**Arabidopsis thaliana SYN4 (Sister chromatid cohesion 1 protein 4)**

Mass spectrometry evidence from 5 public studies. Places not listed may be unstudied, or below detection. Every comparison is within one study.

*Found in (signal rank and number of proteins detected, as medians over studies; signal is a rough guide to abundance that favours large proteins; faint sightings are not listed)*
  root; rank 3800 of 7800 (2 studies, 3100 to 4500)
  whole plant; rank 6500 of 10000 (1 study)

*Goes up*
  300 mM mannitol vs control, 24 h, in roots of Arabidopsis thaliana Col-0 seedlings: 1.9-fold (n=4)

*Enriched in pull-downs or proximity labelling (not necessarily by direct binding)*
  TRB3-GFP pull-down vs EDS1-GFP background control, in anti-GFP pull-downs from nuclei-enriched extracts of leaves of transgenic Arabidopsis thaliana plants: 2.6-fold (n=3)
  CHR4 pull-down vs YFP alone, in GFP-trap pull-downs from nuclei of Arabidopsis thaliana shoot tissue: 3.9-fold (n=3)